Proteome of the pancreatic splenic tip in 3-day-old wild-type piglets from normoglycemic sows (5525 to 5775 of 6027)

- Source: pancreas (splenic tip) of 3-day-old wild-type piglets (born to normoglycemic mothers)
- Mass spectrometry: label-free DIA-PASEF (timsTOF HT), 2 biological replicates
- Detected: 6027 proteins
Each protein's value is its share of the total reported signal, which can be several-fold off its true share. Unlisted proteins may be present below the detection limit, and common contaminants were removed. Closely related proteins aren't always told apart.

- DPYSL5 (Dihydropyrimidinase like 5): 7.4 ppm, found in 1 of 2
- SLC39A5 (Solute carrier family 39 member 5): 7.4 ppm
- ACOT7 (Acyl-CoA thioesterase 7): 7.3 ppm
- CCDC97 (Coiled-coil domain containing 97): 7.3 ppm
- REPIN1 (Replication initiator 1): 7.3 ppm, found in 1 of 2
- MTCL1 (Microtubule crosslinking factor 1): 7.3 ppm, found in 1 of 2
- PSMD10 (Proteasome 26S subunit, non-ATPase 10): 7.3 ppm, found in 1 of 2
- EHBP1 (EH domain binding protein 1): 7.3 ppm
- CEP57 (Centrosomal protein 57): 7.3 ppm
- NFKB2 (Nuclear factor NF-kappa-B p100 subunit isoform X1): 7.3 ppm
- GRB7 (Growth factor receptor bound protein 7): 7.3 ppm
- CWF19L2 (CWF19 like cell cycle control factor 2): 7.3 ppm
- CHD1 (DNA helicase): 7.3 ppm
- FBXL18 (F-box and leucine rich repeat protein 18): 7.3 ppm
- EPHB4 (receptor protein-tyrosine kinase): 7.2 ppm
- SYN2 (Synapsin II): 7.2 ppm
- TGFBR2 (Serine/threonine-protein kinase receptor): 7.2 ppm
- DBR1 (Debranching RNA lariats 1): 7.2 ppm, found in 1 of 2
- ATG101 (Autophagy-related protein 101): 7.2 ppm
- C16H5orf22 (Chromosome 16 C5orf22 homolog): 7.2 ppm
- CEP170B (Centrosomal protein 170B): 7.1 ppm
- PPP1R1B (Protein phosphatase 1 regulatory subunit 1B): 7.1 ppm
- ACCS (1-aminocyclopropane-1-carboxylate synthase homolog (inactive)): 7.1 ppm
- SESTD1 (SEC14 and spectrin domain containing 1): 7.1 ppm
- A0A286ZKB7 (Ig-like domain-containing protein): 7.1 ppm, found in 1 of 2
- XPNPEP2 (Xaa-Pro aminopeptidase 2): 7.1 ppm
- C1R (complement subcomponent C1r): 7 ppm, found in 1 of 2
- GKAP1 (G kinase anchoring protein 1): 7 ppm
- C8A (Complement C8 alpha chain): 7 ppm
- BABAM1 (BRISC and BRCA1-A complex member 1): 7 ppm, found in 1 of 2
- SLC31A1 (High affinity copper uptake protein 1): 7 ppm
- PARP9 (Poly(ADP-ribose) polymerase family member 9): 7 ppm
- TRIO (non-specific serine/threonine protein kinase): 7 ppm
- PHF14 (PHD finger protein 14): 7 ppm
- ST3GAL4 (ST3 beta-galactoside alpha-2,3-sialyltransferase 4): 7 ppm
- KIF1A (Kinesin family member 1A): 7 ppm
- GFAP (Glial fibrillary acidic protein): 7 ppm
- SUSD2 (Sushi domain containing 2): 7 ppm
- WDR59 (WD repeat domain 59): 7 ppm
- CA13 (Carbonic anhydrase): 6.9 ppm
- PACS2 (Phosphofurin acidic cluster sorting protein 2): 6.9 ppm
- SCLT1 (Sodium channel and clathrin linker 1): 6.9 ppm
- NEK6 (Serine/threonine-protein kinase Nek6): 6.9 ppm
- CDK12 (Cyclin-dependent kinase 12): 6.9 ppm
- RASAL2 (RAS protein activator like 2): 6.9 ppm
- NPTX2 (Neuronal pentraxin 2): 6.9 ppm
- PDLIM2 (PDZ and LIM domain protein 2): 6.9 ppm
- PLBD1 (Phospholipase B-like): 6.8 ppm
- BLZF1 (Basic leucine zipper nuclear factor 1): 6.8 ppm, found in 1 of 2
- STXBP5L (Syntaxin binding protein 5L): 6.8 ppm
- RPS6KA5 (Ribosomal protein S6 kinase A5): 6.8 ppm
- RBP2 (Retinol-binding protein 2): 6.8 ppm
- TMEM102 (Transmembrane protein 102): 6.8 ppm
- TMSB15A (Thymosin beta): 6.8 ppm
- ANLN (Anillin, actin binding protein): 6.7 ppm
- BAZ2A (Bromodomain adjacent to zinc finger domain 2A): 6.7 ppm
- UIMC1 (BRCA1-A complex subunit RAP80): 6.7 ppm
- FES (Tyrosine-protein kinase): 6.7 ppm
- EMSY (BRCA2-interacting transcriptional repressor EMSY isoform X5): 6.7 ppm
- MAP4K3 (Mitogen-activated protein kinase kinase kinase kinase): 6.7 ppm
- TBC1D1 (TBC1 domain family member 1): 6.7 ppm
- TIMM21 (Mitochondrial import inner membrane translocase subunit Tim21): 6.7 ppm
- KLC1 (Kinesin light chain): 6.7 ppm
- KXD1 (KxDL motif-containing protein 1): 6.7 ppm
- GORASP1 (Golgi reassembly stacking protein 1): 6.7 ppm
- DPCD (Protein DPCD): 6.7 ppm
- HEXD (beta-N-acetylhexosaminidase): 6.7 ppm
- UBE2S (E2 ubiquitin-conjugating enzyme): 6.7 ppm
- NFRKB (Nuclear factor related to kappaB binding protein): 6.6 ppm
- ARVCF (ARVCF delta catenin family member): 6.6 ppm
- EMILIN2 (Elastin microfibril interfacer 2): 6.6 ppm
- UBAC2 (UBA domain containing 2): 6.6 ppm
- UTP6 (UTP6 small subunit processome component): 6.5 ppm
- CLN5 (Bis(monoacylglycero)phosphate synthase CLN5): 6.5 ppm, found in 1 of 2
- EXOC3L2 (Exocyst complex component 3 like 2): 6.5 ppm, found in 1 of 2
- C4H1orf43 (Chromosome 4 C1orf43 homolog): 6.5 ppm
- SMC5 (Structural maintenance of chromosomes protein 5): 6.5 ppm, found in 1 of 2
- UNC13B (Unc-13 homolog B): 6.5 ppm
- MRM3 (Mitochondrial rRNA methyltransferase 3): 6.5 ppm
- CDC123 (Translation initiation factor eIF2 assembly protein): 6.5 ppm
- TAOK2 (non-specific serine/threonine protein kinase): 6.5 ppm
- MXRA7 (Matrix remodeling associated 7): 6.5 ppm
- FOXO3 (Forkhead box O3): 6.5 ppm
- SPTY2D1 (Protein SPT2 homolog): 6.5 ppm
- KHNYN (KH and NYN domain containing): 6.5 ppm
- EOGT (EGF domain-specific O-linked N-acetylglucosamine transferase): 6.5 ppm
- SMG1 (non-specific serine/threonine protein kinase): 6.5 ppm
- N4BP2 (NEDD4 binding protein 2): 6.4 ppm
- OSBPL10 (Oxysterol-binding protein): 6.4 ppm
- ABCC4 (Cystic fibrosis transmembrane conductance regulator): 6.4 ppm
- CCDC28A (Coiled-coil domain containing 28A): 6.4 ppm
- MB (Myoglobin): 6.4 ppm
- EFNB1 (Ephrin-B1): 6.4 ppm
- SDC4 (Syndecan-4): 6.4 ppm
- ME1 (Malic enzyme): 6.4 ppm
- RNF113A (RING finger protein 113A): 6.4 ppm
- LIN37 (Lin-37 DREAM MuvB core complex component): 6.4 ppm
- CDR2L (Cerebellar degeneration-related protein 2-like): 6.4 ppm
- RMND5A (RING-type E3 ubiquitin transferase): 6.4 ppm
- TTC7B (Tetratricopeptide repeat domain 7B): 6.4 ppm
- FAM171A1 (Family with sequence similarity 171 member A1): 6.4 ppm
- ITSN1 (Intersectin 1): 6.4 ppm
- NCAM2 (Neural cell adhesion molecule 2): 6.4 ppm
- RAPGEF2 (Rap guanine nucleotide exchange factor 2): 6.4 ppm
- FARS2 (phenylalanine--tRNA ligase): 6.4 ppm
- WIPI1 (WD repeat domain, phosphoinositide interacting 1): 6.4 ppm
- ELAC1 (ElaC ribonuclease Z 1): 6.4 ppm
- JMY (Junction mediating and regulatory protein, p53 cofactor): 6.3 ppm
- PYROXD1 (Pyridine nucleotide-disulfide oxidoreductase domain-containing protein 1): 6.3 ppm
- DNAJB6 (DnaJ heat shock protein family (Hsp40) member B6): 6.3 ppm
- LIMCH1 (LIM and calponin homology domains 1): 6.3 ppm
- FOXO1 (Forkhead box protein O1): 6.3 ppm
- RIPK4 (Receptor interacting serine/threonine kinase 4): 6.3 ppm
- A0A287B9F4 (UDP-N-acetylglucosamine transferase subunit ALG13): 6.3 ppm
- LOC106506226 (Transforming acidic coiled-coil-containing protein C-terminal domain-containing protein): 6.3 ppm
- SAMD4B (Sterile alpha motif domain containing 4B): 6.3 ppm
- STK10 (non-specific serine/threonine protein kinase): 6.3 ppm
- GBP1 (Guanylate binding protein 1, interferon-inducible): 6.3 ppm
- ACE2 (Angiotensin-converting enzyme): 6.3 ppm
- ZYG11B (Zyg-11 family member B, cell cycle regulator): 6.3 ppm
- PLEKHG3 (Pleckstrin homology and RhoGEF domain containing G3): 6.2 ppm
- DCX (Doublecortin): 6.2 ppm
- CAMSAP1 (Calmodulin regulated spectrin associated protein 1): 6.2 ppm
- ANK1 (Ankyrin 1): 6.2 ppm
- BBS7 (Bardet-Biedl syndrome 7): 6.2 ppm, found in 1 of 2
- NR2F6 (Nuclear receptor subfamily 2 group F member 6): 6.2 ppm
- LOC100522551 (Sulfotransferase): 6.2 ppm, found in 1 of 2
- TAB2 (TGF-beta activated kinase 1 (MAP3K7) binding protein 2): 6.2 ppm
- RFX1 (Regulatory factor X1): 6.2 ppm
- PAWR (Pro-apoptotic WT1 regulator): 6.2 ppm
- AGTPBP1 (Cytosolic carboxypeptidase 1): 6.2 ppm
- CMTR2 (Cap-specific mRNA (nucleoside-2'-O-)-methyltransferase 2): 6.2 ppm
- MAP3K20 (Mitogen-activated protein kinase kinase kinase 20): 6.2 ppm
- KANK1 (KN motif and ankyrin repeat domains 1): 6.2 ppm
- SPTB (Spectrin beta chain): 6.2 ppm
- ACE (Angiotensin-converting enzyme): 6.2 ppm
- TDG (Thymine DNA glycosylase): 6.2 ppm
- NOSTRIN (Nitric oxide synthase trafficking): 6.2 ppm
- MTMR12 (Myotubularin-related protein 12): 6.2 ppm, found in 1 of 2
- PDK2 (Protein-serine/threonine kinase): 6.2 ppm
- ITM2B (Integral membrane protein 2B): 6.1 ppm
- UBN2 (Ubinuclein 2): 6.1 ppm
- LTBP1 (Latent transforming growth factor beta binding protein 1): 6.1 ppm
- BTD (Biotinidase): 6.1 ppm
- SLX9 (SLX9 ribosome biosis factor): 6.1 ppm, found in 1 of 2
- CHCHD7 (Coiled-coil-helix-coiled-coil-helix domain-containing protein 7): 6.1 ppm
- NAGPA (N-acetylglucosamine-1-phosphodiester alpha-N-acetylglucosaminidase): 6.1 ppm
- SECISBP2L (SECIS binding protein 2 like): 6.1 ppm
- RANBP6 (RAN binding protein 6): 6.1 ppm
- FAM20C (Extracellular serine/threonine protein kinase FAM20C isoform X1): 6.1 ppm
- PCTP (START domain-containing protein): 6 ppm, found in 1 of 2
- FRY (FRY microtubule binding protein): 6 ppm
- ABAT (4-aminobutyrate aminotransferase, mitochondrial): 6 ppm, found in 1 of 2
- GNG2 (Guanine nucleotide-binding protein subunit gamma): 6 ppm
- VPS41 (Vacuolar protein sorting-associated protein 41 homolog): 6 ppm
- IRF9 (Interferon regulatory factor 9): 6 ppm
- SLCO2A1 (Solute carrier organic anion transporter family member): 6 ppm
- ZNF503 (Zinc finger protein 503): 6 ppm
- CFD (Complement factor D): 6 ppm
- YEATS4 (YEATS domain containing 4): 6 ppm
- MX2 (Interferon-induced GTP-binding protein Mx2): 6 ppm
- DMBT1 (Scavenger receptor cysteine-rich domain-containing protein DMBT1): 6 ppm
- RGP1 (RAB6A-GEF complex partner protein 2): 6 ppm
- KLB (Klotho beta): 6 ppm
- PPM1E (Protein phosphatase, Mg2+/Mn2+ dependent 1E): 6 ppm
- OTUD5 (ubiquitinyl hydrolase 1): 6 ppm
- BANP (Protein BANP): 6 ppm
- CD74 (CD74 molecule): 6 ppm
- RBMS2 (RNA binding motif single stranded interacting protein 2): 6 ppm
- ASAP3 (ArfGAP with SH3 domain, ankyrin repeat and PH domain 3): 5.9 ppm
- PAXIP1 (PAX-interacting protein 1): 5.9 ppm
- POMP (Proteasome maturation protein): 5.9 ppm
- EIF4E3 (Eukaryotic translation initiation factor 4E family member 3): 5.9 ppm
- CMIP (C-Maf inducing protein): 5.9 ppm
- NCOA3 (Nuclear receptor coactivator 3): 5.9 ppm
- ITPKA (Kinase): 5.9 ppm
- PHAF1 (Phagosome assembly factor 1): 5.9 ppm
- DVL3 (Dishevelled segment polarity protein 3): 5.9 ppm, found in 1 of 2
- ORC3 (Origin recognition complex subunit 3): 5.9 ppm
- SMTNL2 (Smoothelin like 2): 5.9 ppm
- EPS15 (Epidermal growth factor receptor pathway substrate 15): 5.9 ppm
- UNC45B (Protein unc-45 homolog B): 5.8 ppm
- TEX10 (Testis expressed 10): 5.8 ppm
- LOC100521447 (Serum/glucocorticoid regulated kinase family member 3): 5.8 ppm
- TOMM34 (Mitochondrial import receptor subunit TOM34): 5.8 ppm
- PALMD (Palmdelphin): 5.8 ppm, found in 1 of 2
- UBAC1 (UBA domain containing 1): 5.8 ppm
- ENPEP (Glutamyl aminopeptidase): 5.8 ppm
- CLIC5 (Chloride intracellular channel protein): 5.8 ppm
- POLR1E (DNA-directed RNA polymerase I subunit RPA49 isoform 1): 5.8 ppm
- FLRT3 (Fibronectin leucine rich transmembrane protein 3): 5.8 ppm
- GPATCH8 (G-patch domain containing 8): 5.8 ppm
- DOCK8 (Dedicator of cytokinesis 8): 5.8 ppm, found in 1 of 2
- TRAF3IP2 (Adapter protein CIKS isoform X1): 5.8 ppm
- LRCH1 (Leucine rich repeats and calponin homology domain containing 1): 5.7 ppm
- TLE5 (TLE family member 5, transcriptional modulator): 5.7 ppm
- TANGO6 (Transport and golgi organization 6 homolog): 5.7 ppm
- NCKIPSD (NCK interacting protein with SH3 domain): 5.7 ppm, found in 1 of 2
- WDR54 (WD repeat domain 54): 5.7 ppm
- CERS4 (Ceramide synthase 4): 5.7 ppm
- ARHGEF18 (Rho/Rac guanine nucleotide exchange factor 18): 5.7 ppm
- PPP2R5B (Serine/threonine-protein phosphatase 2A 56 kDa regulatory subunit): 5.7 ppm
- MON1B (Vacuolar fusion protein MON1 homolog): 5.6 ppm
- NOTCH1 (Neurogenic locus notch homolog protein 1): 5.6 ppm
- FIG4 (FIG4 phosphoinositide 5-phosphatase): 5.6 ppm
- ANAPC7 (Anaphase promoting complex subunit 7): 5.6 ppm
- A0A8W4FBE1 (Vav guanine nucleotide exchange factor 3): 5.6 ppm, found in 1 of 2
- RNASEL (2-5A-dependent ribonuclease): 5.6 ppm
- ERGIC2 (Endoplasmic reticulum-Golgi intermediate compartment protein): 5.5 ppm
- WRN (DNA 3'-5' helicase): 5.5 ppm
- MX1 (Interferon-induced GTP-binding protein Mx1): 5.5 ppm, found in 1 of 2
- ARHGAP26 (Rho GTPase-activating protein 26): 5.5 ppm
- TUT1 (Speckle targeted PIP5K1A-regulated poly(A) polymerase): 5.5 ppm
- ZNF24 (Zinc finger protein 24): 5.5 ppm
- BAG4 (BAG cochaperone 4): 5.5 ppm
- ADARB1 (Adenosine deaminase RNA specific B1): 5.5 ppm
- ORC1 (Origin recognition complex subunit 1): 5.5 ppm
- SCAF1 (SR-related CTD associated factor 1): 5.5 ppm
- PLA2G4A (Phospholipase A2): 5.5 ppm
- ANTXR1 (ANTXR cell adhesion molecule 1): 5.5 ppm
- IFT140 (Intraflagellar transport 140): 5.5 ppm
- TOP3A (DNA topoisomerase): 5.4 ppm
- PATL1 (Protein PAT1 homolog 1): 5.4 ppm
- METTL5 (Methyltransferase-like protein 5): 5.4 ppm
- CYRIA (CYFIP-related Rac1 interactor A): 5.4 ppm
- PLSCR1 (Phospholipid scramblase): 5.4 ppm
- TAF9B (TATA-box binding protein associated factor 9b): 5.4 ppm
- D2HGDH (D-2-hydroxyglutarate dehydrogenase, mitochondrial): 5.4 ppm
- DNAJC17 (DnaJ heat shock protein family (Hsp40) member C17): 5.4 ppm
- XPO6 (Exportin-6): 5.4 ppm
- RIGI (RNA helicase): 5.4 ppm
- NGDN (Neuroguidin): 5.4 ppm
- CABIN1 (Calcineurin binding protein 1): 5.3 ppm
- SPHKAP (SPHK1 interactor, AKAP domain containing): 5.3 ppm
- IFIH1 (RNA helicase): 5.3 ppm
- CCNB1 (G2/mitotic-specific cyclin-B1): 5.3 ppm
- DHX34 (DExH-box helicase 34): 5.3 ppm
- FN3K (protein-ribulosamine 3-kinase): 5.3 ppm
- LOC100155195 (GB1/RHD3-type G domain-containing protein): 5.3 ppm
- RPP38 (Ribonuclease P/MRP subunit p38): 5.3 ppm
- PRDM16 (PR/SET domain 16): 5.3 ppm, found in 1 of 2
- NF1 (Neurofibromin 1): 5.3 ppm
- SSH1 (protein-serine/threonine phosphatase): 5.3 ppm
- HERC6 (HECT and RLD domain containing E3 ubiquitin protein ligase family member 6): 5.3 ppm
- DDX28 (RNA helicase): 5.2 ppm
- THAP12 (THAP domain containing 12): 5.2 ppm
- NSUN4 (5-methylcytosine rRNA methyltransferase NSUN4): 5.2 ppm
- SNAP25 (Multifunctional fusion protein): 5.2 ppm
- ERCC5 (ERCC excision repair 5, endonuclease): 5.2 ppm, found in 1 of 2
- WDFY3 (WD repeat and FYVE domain containing 3): 5.2 ppm
- CHD3 (DNA helicase): 5.2 ppm